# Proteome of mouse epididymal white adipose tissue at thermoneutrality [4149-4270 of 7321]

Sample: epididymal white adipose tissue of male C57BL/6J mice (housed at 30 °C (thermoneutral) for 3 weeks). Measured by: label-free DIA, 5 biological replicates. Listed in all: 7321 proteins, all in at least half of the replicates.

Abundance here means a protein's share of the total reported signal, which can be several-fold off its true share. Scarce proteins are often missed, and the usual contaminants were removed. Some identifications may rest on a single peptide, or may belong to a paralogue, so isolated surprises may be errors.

{"Gene": "Igfbp6", "Protein id": "P47880", "Description": "Insulin-like growth factor-binding protein 6", "Amount (ppm)": 13, "Found in": "5/5"}
{"Gene": "Nup37", "Protein id": "Q9CWU9", "Description": "Nucleoporin Nup37", "Amount (ppm)": 13, "Found in": "5/5"}
{"Gene": "Golph3l", "Protein id": "Q8R088", "Description": "Golgi phosphoprotein 3-like", "Amount (ppm)": 13, "Found in": "5/5"}
{"Gene": "Zc3hc1", "Protein id": "Q80YV2", "Description": "Zinc finger C3HC-type protein 1", "Amount (ppm)": 13, "Found in": "5/5"}
{"Gene": "Mpp7", "Protein id": "Q8BVD5", "Description": "MAGUK p55 subfamily member 7", "Amount (ppm)": 13, "Found in": "5/5"}
{"Gene": "Agmo", "Protein id": "Q8BS35", "Description": "Alkylglycerol monooxygenase", "Amount (ppm)": 13, "Found in": "5/5"}
{"Gene": "Gpaa1", "Protein id": "Q9WTK3", "Description": "GPI-anchor transamidase component GPAA1", "Amount (ppm)": 13, "Found in": "5/5"}
{"Gene": "Tsc2", "Protein id": "Q61037", "Description": "Tuberin", "Amount (ppm)": 13, "Found in": "5/5"}
{"Gene": "Cstf1", "Protein id": "Q99LC2", "Description": "Cleavage stimulation factor subunit 1", "Amount (ppm)": 13, "Found in": "5/5"}
{"Gene": "Dcaf7", "Protein id": "P61963", "Description": "DDB1- and CUL4-associated factor 7", "Amount (ppm)": 13, "Found in": "5/5"}
{"Gene": "Pcif1", "Protein id": "P59114", "Description": "mRNA (2'-O-methyladenosine-N(6)-)-methyltransferase", "Amount (ppm)": 13, "Found in": "5/5"}
{"Gene": "Sipa1", "Protein id": "P46062", "Description": "Signal-induced proliferation-associated protein 1", "Amount (ppm)": 13, "Found in": "5/5"}
{"Gene": "Cybc1", "Protein id": "Q3TYS2", "Description": "Cytochrome b-245 chaperone 1", "Amount (ppm)": 13, "Found in": "5/5"}
{"Gene": "Vamp2", "Protein id": "P63044", "Description": "Vesicle-associated membrane protein 2", "Amount (ppm)": 13, "Found in": "5/5"}
{"Gene": "Unc45a", "Protein id": "Q99KD5", "Description": "Protein unc-45 homolog A", "Amount (ppm)": 13, "Found in": "5/5"}
{"Gene": "Uckl1", "Protein id": "Q91YL3", "Description": "Uridine-cytidine kinase-like 1", "Amount (ppm)": 13, "Found in": "5/5"}
{"Gene": "Tbc1d5", "Protein id": "Q80XQ2", "Description": "TBC1 domain family member 5", "Amount (ppm)": 13, "Found in": "5/5"}
{"Gene": "Gid8", "Protein id": "Q9D7M1", "Description": "Glucose-induced degradation protein 8 homolog", "Amount (ppm)": 13, "Found in": "5/5"}
{"Gene": "Pdpr", "Protein id": "Q7TSQ8", "Description": "Pyruvate dehydrogenase phosphatase regulatory subunit, mitochondrial", "Amount (ppm)": 13, "Found in": "5/5"}
{"Gene": "Dek", "Protein id": "Q7TNV0", "Description": "Protein DEK", "Amount (ppm)": 13, "Found in": "5/5"}
{"Gene": "Crisp1", "Protein id": "Q03401", "Description": "Cysteine-rich secretory protein 1", "Amount (ppm)": 13, "Found in": "4/5"}
{"Gene": "Pcyt1a", "Protein id": "P49586", "Description": "Choline-phosphate cytidylyltransferase A", "Amount (ppm)": 13, "Found in": "5/5"}
{"Gene": "Per3", "Protein id": "O70361", "Description": "Period circadian protein homolog 3", "Amount (ppm)": 13, "Found in": "5/5"}
{"Gene": "Uaca", "Protein id": "Q8CGB3", "Description": "Uveal autoantigen with coiled-coil domains and ankyrin repeats", "Amount (ppm)": 13, "Found in": "5/5"}
{"Gene": "Dip2b", "Protein id": "Q3UH60", "Description": "Disco-interacting protein 2 homolog B", "Amount (ppm)": 13, "Found in": "5/5"}
{"Gene": "Aebp1/Cpxm2", "Protein id": "Q640N1", "Description": "Adipocyte enhancer-binding protein 1", "Amount (ppm)": 13, "Found in": "5/5"}
{"Gene": "Acsl3/Acsl4", "Protein id": "Q9CZW4", "Description": "Fatty acid CoA ligase Acsl3", "Amount (ppm)": 13, "Found in": "5/5"}
{"Gene": "Kbtbd11", "Protein id": "Q8BNW9", "Description": "Kelch repeat and BTB domain-containing protein 11", "Amount (ppm)": 13, "Found in": "5/5"}
{"Gene": "Bnip3l", "Protein id": "Q9Z2F7", "Description": "BCL2/adenovirus E1B 19 kDa protein-interacting protein 3-like", "Amount (ppm)": 13, "Found in": "5/5"}
{"Gene": "Dtnbp1", "Protein id": "Q91WZ8", "Description": "Dysbindin", "Amount (ppm)": 13, "Found in": "5/5"}
{"Gene": "Tprg1l", "Protein id": "Q9DBS2", "Description": "Tumor protein p63-regulated gene 1-like protein", "Amount (ppm)": 13, "Found in": "5/5"}
{"Gene": "Sin3a", "Protein id": "Q60520", "Description": "Paired amphipathic helix protein Sin3a", "Amount (ppm)": 13, "Found in": "5/5"}
{"Gene": "Sumo1", "Protein id": "P63166", "Description": "Small ubiquitin-related modifier 1", "Amount (ppm)": 13, "Found in": "5/5"}
{"Gene": "Eml4", "Protein id": "Q3UMY5", "Description": "Echinoderm microtubule-associated protein-like 4", "Amount (ppm)": 13, "Found in": "5/5"}
{"Gene": "Hspa1a", "Protein id": "Q61696", "Description": "Heat shock 70 kDa protein 1A", "Amount (ppm)": 13, "Found in": "4/5"}
{"Gene": "Pin4", "Protein id": "Q9CWW6", "Description": "Peptidyl-prolyl cis-trans isomerase NIMA-interacting 4", "Amount (ppm)": 13, "Found in": "5/5"}
{"Gene": "Cnst", "Protein id": "Q8CBC4", "Description": "Consortin", "Amount (ppm)": 13, "Found in": "5/5"}
{"Gene": "Map1lc3b", "Protein id": "Q9CQV6", "Description": "Microtubule-associated protein 1 light chain 3 beta", "Amount (ppm)": 13, "Found in": "5/5"}
{"Gene": "Tmem143", "Protein id": "Q8VD26", "Description": "Transmembrane protein 143", "Amount (ppm)": 13, "Found in": "5/5"}
{"Gene": "Pik3cb", "Protein id": "Q8BTI9", "Description": "Phosphatidylinositol 4,5-bisphosphate 3-kinase catalytic subunit beta isoform", "Amount (ppm)": 13, "Found in": "5/5"}
{"Gene": "Glipr2", "Protein id": "Q9CYL5", "Description": "Golgi-associated plant pathogenesis-related protein 1", "Amount (ppm)": 13, "Found in": "5/5"}
{"Gene": "Acin1", "Protein id": "Q9JIX8", "Description": "Apoptotic chromatin condensation inducer in the nucleus", "Amount (ppm)": 13, "Found in": "5/5"}
{"Gene": "Gys2", "Protein id": "Q8VCB3", "Description": "Glycogen [starch] synthase, liver", "Amount (ppm)": 13, "Found in": "5/5"}
{"Gene": "Trp53i11", "Protein id": "Q4QQM4", "Description": "Tumor protein p53-inducible protein 11", "Amount (ppm)": 13, "Found in": "5/5"}
{"Gene": "Slc8a2", "Protein id": "Q8K596", "Description": "Sodium/calcium exchanger 2", "Amount (ppm)": 13, "Found in": "5/5"}
{"Gene": "Abca9", "Protein id": "Q8K449", "Description": "ATP-binding cassette sub-family A member 9", "Amount (ppm)": 13, "Found in": "5/5"}
{"Gene": "Irak4", "Protein id": "Q8R4K2", "Description": "Interleukin-1 receptor-associated kinase 4", "Amount (ppm)": 13, "Found in": "5/5"}
{"Gene": "Pcdhga4", "Protein id": "Q91XY4", "Description": "Protocadherin gamma-A4", "Amount (ppm)": 13, "Found in": "5/5"}
{"Gene": "Tubb2b", "Protein id": "Q9CWF2", "Description": "Tubulin beta-2B chain", "Amount (ppm)": 13, "Found in": "4/5"}
{"Gene": "Lrrn4cl", "Protein id": "Q3TYX2", "Description": "LRRN4 C-terminal-like protein", "Amount (ppm)": 13, "Found in": "5/5"}
{"Gene": "mt-Co3", "Protein id": "P00416", "Description": "Cytochrome c oxidase subunit 3", "Amount (ppm)": 13, "Found in": "5/5"}
{"Gene": "Tusc3", "Protein id": "Q8BTV1", "Description": "Dolichyl-diphosphooligosaccharide--protein glycosyltransferase subunit TUSC3", "Amount (ppm)": 13, "Found in": "5/5"}
{"Gene": "Pde6d", "Protein id": "O55057", "Description": "Retinal rod rhodopsin-sensitive cGMP 3',5'-cyclic phosphodiesterase subunit delta", "Amount (ppm)": 13, "Found in": "5/5"}
{"Gene": "Ccdc43", "Protein id": "Q9CR29", "Description": "Coiled-coil domain-containing protein 43", "Amount (ppm)": 13, "Found in": "5/5"}
{"Gene": "Acsm1", "Protein id": "Q91VA0", "Description": "Acyl-coenzyme A synthetase ACSM1, mitochondrial", "Amount (ppm)": 13, "Found in": "5/5"}
{"Gene": "Pip4p1", "Protein id": "Q3TWL2", "Description": "Type 1 phosphatidylinositol 4,5-bisphosphate 4-phosphatase", "Amount (ppm)": 13, "Found in": "5/5"}
{"Gene": "Adcy6", "Protein id": "Q01341", "Description": "Adenylate cyclase type 6", "Amount (ppm)": 13, "Found in": "5/5"}
{"Gene": "B3gat3", "Protein id": "P58158", "Description": "Galactosylgalactosylxylosylprotein 3-beta-glucuronosyltransferase 3", "Amount (ppm)": 13, "Found in": "5/5"}
{"Gene": "G6pc3", "Protein id": "Q6NSQ9", "Description": "Glucose-6-phosphatase 3", "Amount (ppm)": 13, "Found in": "5/5"}
{"Gene": "Mycbp2", "Protein id": "Q7TPH6", "Description": "E3 ubiquitin-protein ligase MYCBP2", "Amount (ppm)": 13, "Found in": "5/5"}
{"Gene": "Xrcc5", "Protein id": "P27641", "Description": "X-ray repair cross-complementing protein 5", "Amount (ppm)": 13, "Found in": "5/5"}
{"Gene": "Gpc1", "Protein id": "Q9QZF2", "Description": "Glypican-1", "Amount (ppm)": 13, "Found in": "5/5"}
{"Gene": "Dhcr7", "Protein id": "O88455", "Description": "7-dehydrocholesterol reductase", "Amount (ppm)": 13, "Found in": "5/5"}
{"Gene": "Wipi2", "Protein id": "Q80W47", "Description": "WD repeat domain phosphoinositide-interacting protein 2", "Amount (ppm)": 13, "Found in": "5/5"}
{"Gene": "Uvrag", "Protein id": "Q8K245", "Description": "UV radiation resistance-associated protein", "Amount (ppm)": 13, "Found in": "5/5"}
{"Gene": "Kpna1", "Protein id": "Q60960", "Description": "Importin subunit alpha-5", "Amount (ppm)": 13, "Found in": "5/5"}
{"Gene": "Cdc23", "Protein id": "Q8BGZ4", "Description": "Cell division cycle protein 23 homolog", "Amount (ppm)": 13, "Found in": "5/5"}
{"Gene": "Slc25a42", "Protein id": "Q8R0Y8", "Description": "Mitochondrial coenzyme A transporter SLC25A42", "Amount (ppm)": 13, "Found in": "5/5"}
{"Gene": "Armc6", "Protein id": "Q8BNU0", "Description": "Armadillo repeat-containing protein 6", "Amount (ppm)": 13, "Found in": "5/5"}
{"Gene": "Rbck1", "Protein id": "Q9WUB0", "Description": "RanBP-type and C3HC4-type zinc finger-containing protein 1", "Amount (ppm)": 13, "Found in": "5/5"}
{"Gene": "Ap3m2/Ap3m1", "Protein id": "Q8R2R9", "Description": "AP-3 complex subunit mu-2", "Amount (ppm)": 13, "Found in": "5/5"}
{"Gene": "Q8C5K5", "Protein id": "Q8C5K5", "Description": "Uncharacterized protein CXorf38 homolog", "Amount (ppm)": 13, "Found in": "5/5"}
{"Gene": "Pcnt", "Protein id": "P48725", "Description": "Pericentrin", "Amount (ppm)": 13, "Found in": "5/5"}
{"Gene": "Gramd4", "Protein id": "Q8CB44", "Description": "GRAM domain-containing protein 4", "Amount (ppm)": 13, "Found in": "5/5"}
{"Gene": "Rab3a", "Protein id": "P63011", "Description": "Ras-related protein Rab-3A", "Amount (ppm)": 13, "Found in": "5/5"}
{"Gene": "Fgf2", "Protein id": "P15655", "Description": "Fibroblast growth factor 2", "Amount (ppm)": 13, "Found in": "5/5"}
{"Gene": "Sdsl", "Protein id": "Q8R238", "Description": "Serine dehydratase-like", "Amount (ppm)": 13, "Found in": "5/5"}
{"Gene": "Clec2d", "Protein id": "Q91V08", "Description": "C-type lectin domain family 2 member D", "Amount (ppm)": 13, "Found in": "5/5"}
{"Gene": "Elmo1", "Protein id": "Q8BPU7", "Description": "Engulfment and cell motility protein 1", "Amount (ppm)": 13, "Found in": "5/5"}
{"Gene": "Hsd17b7", "Protein id": "O88736", "Description": "3-keto-steroid reductase/17-beta-hydroxysteroid dehydrogenase 7", "Amount (ppm)": 13, "Found in": "5/5"}
{"Gene": "Usp34", "Protein id": "Q6ZQ93", "Description": "Ubiquitin carboxyl-terminal hydrolase 34", "Amount (ppm)": 13, "Found in": "4/5"}
{"Gene": "Tut7", "Protein id": "Q5BLK4", "Description": "Terminal uridylyltransferase 7", "Amount (ppm)": 13, "Found in": "5/5"}
{"Gene": "Map4k5", "Protein id": "Q8BPM2", "Description": "Mitogen-activated protein kinase kinase kinase kinase 5", "Amount (ppm)": 13, "Found in": "5/5"}
{"Gene": "Nop9", "Protein id": "Q8BMC4", "Description": "Nucleolar protein 9", "Amount (ppm)": 13, "Found in": "5/5"}
{"Gene": "Kif1c/Kif1b", "Protein id": "O35071", "Description": "Kinesin-like protein KIF1C", "Amount (ppm)": 13, "Found in": "5/5"}
{"Gene": "Lin7a", "Protein id": "Q8JZS0", "Description": "Protein lin-7 homolog A", "Amount (ppm)": 13, "Found in": "5/5"}
{"Gene": "Ahsa2", "Protein id": "Q8N9S3", "Description": "Activator of 90 kDa heat shock protein ATPase homolog 2", "Amount (ppm)": 13, "Found in": "5/5"}
{"Gene": "Gng10", "Protein id": "Q9CXP8", "Description": "Guanine nucleotide-binding protein G(I)/G(S)/G(O) subunit gamma-10", "Amount (ppm)": 13, "Found in": "5/5"}
{"Gene": "Ncf2", "Protein id": "O70145", "Description": "Neutrophil cytosol factor 2", "Amount (ppm)": 13, "Found in": "5/5"}
{"Gene": "Ddx46", "Protein id": "Q569Z5", "Description": "Probable ATP-dependent RNA helicase DDX46", "Amount (ppm)": 13, "Found in": "5/5"}
{"Gene": "H2-DMa", "Protein id": "P28078", "Description": "Class II histocompatibility antigen, M alpha chain", "Amount (ppm)": 13, "Found in": "5/5"}
{"Gene": "Pgs1", "Protein id": "Q8BHF7", "Description": "CDP-diacylglycerol--glycerol-3-phosphate 3-phosphatidyltransferase, mitochondrial", "Amount (ppm)": 12, "Found in": "5/5"}
{"Gene": "Sh3bgrl2", "Protein id": "Q8BG73", "Description": "SH3 domain-binding glutamic acid-rich-like protein 2", "Amount (ppm)": 12, "Found in": "5/5"}
{"Gene": "Rasa2/Rasa3", "Protein id": "P58069", "Description": "Ras GTPase-activating protein 2", "Amount (ppm)": 12, "Found in": "5/5"}
{"Gene": "Usp19", "Protein id": "Q3UJD6", "Description": "Ubiquitin carboxyl-terminal hydrolase 19", "Amount (ppm)": 12, "Found in": "5/5"}
{"Gene": "Gmfg", "Protein id": "Q9ERL7", "Description": "Glia maturation factor gamma", "Amount (ppm)": 12, "Found in": "5/5"}
{"Gene": "Pxk", "Protein id": "Q8BX57", "Description": "PX domain-containing protein kinase-like protein", "Amount (ppm)": 12, "Found in": "5/5"}
{"Gene": "Arhgap5", "Protein id": "P97393", "Description": "Rho GTPase-activating protein 5", "Amount (ppm)": 12, "Found in": "5/5"}
{"Gene": "Ube2a", "Protein id": "Q9Z255", "Description": "Ubiquitin-conjugating enzyme E2 A", "Amount (ppm)": 12, "Found in": "5/5"}
{"Gene": "Kifbp", "Protein id": "Q6ZPU9", "Description": "KIF-binding protein", "Amount (ppm)": 12, "Found in": "5/5"}
{"Gene": "Chkb", "Protein id": "O55229", "Description": "Choline/ethanolamine kinase", "Amount (ppm)": 12, "Found in": "5/5"}
{"Gene": "Ep300/Crebbp", "Protein id": "B2RWS6", "Description": "Histone acetyltransferase p300", "Amount (ppm)": 12, "Found in": "5/5"}
{"Gene": "Ubap1", "Protein id": "Q8BH48", "Description": "Ubiquitin-associated protein 1", "Amount (ppm)": 12, "Found in": "5/5"}
{"Gene": "Cpsf1", "Protein id": "Q9EPU4", "Description": "Cleavage and polyadenylation specificity factor subunit 1", "Amount (ppm)": 12, "Found in": "5/5"}
{"Gene": "Vps26c", "Protein id": "O35075", "Description": "Vacuolar protein sorting-associated protein 26C", "Amount (ppm)": 12, "Found in": "5/5"}
{"Gene": "Ifit3", "Protein id": "Q64345", "Description": "Interferon-induced protein with tetratricopeptide repeats 3", "Amount (ppm)": 12, "Found in": "5/5"}
{"Gene": "Naa25", "Protein id": "Q8BWZ3", "Description": "N-alpha-acetyltransferase 25, NatB auxiliary subunit", "Amount (ppm)": 12, "Found in": "5/5"}
{"Gene": "Ergic2", "Protein id": "Q9CR89", "Description": "Endoplasmic reticulum-Golgi intermediate compartment protein 2", "Amount (ppm)": 12, "Found in": "5/5"}
{"Gene": "Dna2/Upf1", "Protein id": "Q6ZQJ5", "Description": "DNA replication ATP-dependent helicase/nuclease DNA2", "Amount (ppm)": 12, "Found in": "5/5"}
{"Gene": "Arfgef2", "Protein id": "A2A5R2", "Description": "Brefeldin A-inhibited guanine nucleotide-exchange protein 2", "Amount (ppm)": 12, "Found in": "5/5"}
{"Gene": "Mios", "Protein id": "Q8VE19", "Description": "GATOR2 complex protein MIOS", "Amount (ppm)": 12, "Found in": "5/5"}
{"Gene": "Fam13a", "Protein id": "Q8BGI4", "Description": "Protein FAM13A", "Amount (ppm)": 12, "Found in": "5/5"}
{"Gene": "Galt", "Protein id": "Q03249", "Description": "Galactose-1-phosphate uridylyltransferase", "Amount (ppm)": 12, "Found in": "5/5"}
{"Gene": "Bloc1s2", "Protein id": "Q9CWG9", "Description": "Biogenesis of lysosome-related organelles complex 1 subunit 2", "Amount (ppm)": 12, "Found in": "5/5"}
{"Gene": "Nkiras2", "Protein id": "Q9CR56", "Description": "NF-kappa-B inhibitor-interacting Ras-like protein 2", "Amount (ppm)": 12, "Found in": "5/5"}
{"Gene": "Slc5a6", "Protein id": "Q5U4D8", "Description": "Sodium-dependent multivitamin transporter", "Amount (ppm)": 12, "Found in": "5/5"}
{"Gene": "Pacsin3", "Protein id": "Q99JB8", "Description": "Protein kinase C and casein kinase II substrate protein 3", "Amount (ppm)": 12, "Found in": "5/5"}
{"Gene": "Ifi205a", "Protein id": "Q8CGE8", "Description": "Interferon-activable protein 205-A", "Amount (ppm)": 12, "Found in": "5/5"}
{"Gene": "Atp6v0a2/Atp6v0a1", "Protein id": "P15920", "Description": "V-type proton ATPase 116 kDa subunit a 2", "Amount (ppm)": 12, "Found in": "5/5"}
{"Gene": "Xpc", "Protein id": "P51612", "Description": "DNA repair protein complementing XP-C cells homolog", "Amount (ppm)": 12, "Found in": "3/5"}
{"Gene": "Ranbp10", "Protein id": "Q6VN19", "Description": "Ran-binding protein 10", "Amount (ppm)": 12, "Found in": "5/5"}
{"Gene": "Ccdc50", "Protein id": "Q810U5", "Description": "Coiled-coil domain-containing protein 50", "Amount (ppm)": 12, "Found in": "5/5"}